# Interaction partners of ALFA-tagged Lcb1 with and without its first transmembrane helix in baker's yeast

Serine palmitoyltransferase, built around the Lcb1 and Lcb2 subunits, makes the first committed step of sphingolipid synthesis and is regulated by the ER membrane proteins Orm1 and Orm2. This comparison sets anti-ALFA pull-downs of a Lcb1 variant lacking its first transmembrane helix against pull-downs of ALFA-tagged wild-type Lcb1. Both were done in the detergent GDN from exponentially growing yeast, so differences point to partners that depend on that helix.

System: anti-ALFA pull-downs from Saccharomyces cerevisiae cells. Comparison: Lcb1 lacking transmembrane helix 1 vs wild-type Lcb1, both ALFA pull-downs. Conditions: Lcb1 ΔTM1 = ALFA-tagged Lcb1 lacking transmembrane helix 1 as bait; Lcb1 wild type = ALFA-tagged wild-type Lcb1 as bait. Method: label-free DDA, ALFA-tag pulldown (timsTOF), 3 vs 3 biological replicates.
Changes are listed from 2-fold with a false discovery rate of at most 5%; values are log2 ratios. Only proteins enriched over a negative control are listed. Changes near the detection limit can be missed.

Of 2756 proteins compared, 57 were higher and 66 lower in “Lcb1 ΔTM1” than in “Lcb1 wild type”.

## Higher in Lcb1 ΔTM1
ARG1 — +3.2, 3/3 agree
YIP5 — +3.1, 3/3 agree
TVP23 — +2.9, 3/3 agree
PEP1 — +2.7, 3/3 agree
CPA2 — +2.4, 3/3 agree
HSP12 — +2.4, 3/3 agree
UIP3 — +2.2, 3/3 agree
TVP18 — +2.2, 3/3 agree
TDH1 — +2.2, 3/3 agree
LCB4 — +2.0, 3/3 agree
HIS5 — +2.0, 3/3 agree
ARG5,6 — +2.0, 3/3 agree
SFT2 — +2.0, 3/3 agree
PMC1 — +1.9, 3/3 agree
GUT2 — +1.9, 3/3 agree
YPT7 — +1.9, 3/3 agree
IMD2 — +1.8, 3/3 agree
ARG7 — +1.8, 3/3 agree
HIS4 — +1.7, 3/3 agree
ATG27 — +1.7, 3/3 agree
DRS2 — +1.7, 3/3 agree
DCS1 — +1.7, 3/3 agree
AKR1 — +1.6, 3/3 agree
TLG2 — +1.6, 3/3 agree
ALG11 — +1.6, 3/3 agree
PDR17 — +1.5, 3/3 agree
RPL22B — +1.5, 3/3 agree
ZTA1 — +1.5, 3/3 agree
DJP1 — +1.4, 3/3 agree
ECM29 — +1.4, 3/3 agree
SLA2 — +1.4, 3/3 agree
PTM1 — +1.4, 3/3 agree
STV1 — +1.4, 3/3 agree
AYR1 — +1.3, 3/3 agree
FZO1 — +1.3, 3/3 agree
GCN1 — +1.3, 3/3 agree
GEF1 — +1.3, 3/3 agree
RIB5 — +1.3, 3/3 agree
EMP70 — +1.3, 3/3 agree
VPS13 — +1.3, 3/3 agree
MIM2 — +1.3, 3/3 agree
NUP188 — +1.2, 3/3 agree
NPP1 — +1.2, 3/3 agree
DOP1 — +1.2, 3/3 agree
MDL2 — +1.2, 3/3 agree
GGC1 — +1.2, 3/3 agree
UFD2 — +1.2, 3/3 agree
VPS45 — +1.2, 3/3 agree
GEA2 — +1.1, 3/3 agree
CRM1 — +1.1, 3/3 agree
YOR131C — +1.1, 3/3 agree
HSP104 — +1.1, 3/3 agree
YCR061W — +1.0, 3/3 agree
KEX1 — +1.0, 3/3 agree
EHT1 — +1.0, 3/3 agree
MDN1 — +1.0, 3/3 agree
MTC1 — +1.0, 3/3 agree

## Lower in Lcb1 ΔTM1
ORM1 — -6.8, 3/3 agree
CUE1 — -3.5, 3/3 agree
PHO88 — -3.1, 3/3 agree
DFM1 — -3.0, 3/3 agree
EMC5 — -2.6, 3/3 agree
GPI18 — -2.6, 2/2 agree
PMT1 — -2.6, 3/3 agree
PMT6 — -2.2, 3/3 agree
CWH43 — -2.1, 3/3 agree
ERG24 — -2.1, 3/3 agree
YET3 — -2.0, 3/3 agree
CDS1 — -2.0, 3/3 agree
SPF1 — -2.0, 3/3 agree
GPI16 — -2.0, 3/3 agree
ALE1 — -2.0, 3/3 agree
CYB5 — -2.0, 3/3 agree
PGA3 — -1.9, 3/3 agree
OSM1 — -1.9, 3/3 agree
SEC72 — -1.9, 3/3 agree
DGK1 — -1.9, 3/3 agree
PMT2 — -1.9, 3/3 agree
GPI17 — -1.8, 3/3 agree
YET1 — -1.7, 3/3 agree
EMC2 — -1.7, 3/3 agree
NCP1 — -1.7, 3/3 agree
SVP26 — -1.7, 3/3 agree
GUP1 — -1.7, 3/3 agree
ALG12 — -1.7, 3/3 agree
ELO2 — -1.7, 3/3 agree
DDI1 — -1.6, 3/3 agree
SEC12 — -1.6, 3/3 agree
OST6 — -1.6, 3/3 agree
ERV41 — -1.6, 3/3 agree
PHO86 — -1.5, 3/3 agree
EMC4 — -1.5, 3/3 agree
ERP1 — -1.5, 3/3 agree
ALG9 — -1.5, 3/3 agree
UBC6 — -1.5, 3/3 agree
MCD4 — -1.5, 3/3 agree
PIS1 — -1.5, 3/3 agree
ERV46 — -1.5, 3/3 agree
SEC66 — -1.5, 3/3 agree
ERP5 — -1.4, 3/3 agree
ERV25 — -1.4, 3/3 agree
PMT4 — -1.4, 3/3 agree
CHO2 — -1.4, 3/3 agree
CHO1 — -1.4, 3/3 agree
EMA19 — -1.4, 3/3 agree
SAC1 — -1.4, 3/3 agree
RFT1 — -1.4, 3/3 agree
MNS1 — -1.4, 3/3 agree
DIE2 — -1.3, 3/3 agree
SEC63 — -1.3, 3/3 agree
SOP4 — -1.3, 2/2 agree
EMP24 — -1.3, 3/3 agree
SCS2 — -1.3, 3/3 agree
SSM4 — -1.3, 3/3 agree
ERV29 — -1.2, 3/3 agree
HMG1 — -1.2, 3/3 agree
ERG4 — -1.1, 3/3 agree
EMC1 — -1.1, 3/3 agree
TYW1 — -1.1, 3/3 agree
OLE1 — -1.0, 3/3 agree
EMC10 — -1.0, 3/3 agree
NSG2 — -1.0, 3/3 agree
ENA2/ENA1/ENA5 — -1.0, 3/3 agree

ORM1 drops sharply with the truncated bait, consistent with the first transmembrane helix of Lcb1 being needed to hold the Orm regulator. Many ER membrane proteins fall as well, including ERAD factors, EMC subunits and protein O-mannosyltransferases, while Golgi and late-secretory membrane proteins such as YIP5, TVP23, TVP18, SFT2 and TLG2 rise, hinting that the mutant may sit partly outside the ER. The rise in arginine and histidine biosynthesis enzymes may reflect changed expression in the mutant cells rather than binding to the bait.